PE O-32:3

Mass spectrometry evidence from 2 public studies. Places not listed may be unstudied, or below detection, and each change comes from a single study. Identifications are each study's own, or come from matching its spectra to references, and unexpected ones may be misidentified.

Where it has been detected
  brain organoids (Homo sapiens); 1 study
  brown adipose tissue (Mus musculus); 1 study

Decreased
  PTEN and TP53 knockout vs wild type, both 1 month old, in human iPSC-derived brain organoids: 3.5× (n=5)